Adam19 Protein Adam19, Rattus norvegicus

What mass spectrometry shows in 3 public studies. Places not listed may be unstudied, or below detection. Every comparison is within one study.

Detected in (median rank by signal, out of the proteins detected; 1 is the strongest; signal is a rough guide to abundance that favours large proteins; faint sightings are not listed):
• primitive heart tube	#4200 of 7100 (1 study)

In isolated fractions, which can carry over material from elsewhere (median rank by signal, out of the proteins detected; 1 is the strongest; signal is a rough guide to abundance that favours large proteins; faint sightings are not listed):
• L6 myoblasts, membranes	#600 of 6200 (1 study)

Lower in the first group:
• membrane-enriched fraction of rat L6 myoblast cell line differentiated into myotubes | 3 days of differentiation vs undifferentiated myoblasts | 1.4× (n=3)
• membrane-enriched fraction of rat L6 myoblast cell line differentiated into myotubes | 7-day myotubes vs undifferentiated myoblasts | 2× (n=3)
• neonatal rat ventricular myocytes in culture | Tbx18 transduction vs GFP transduction | 1.4× (n=5)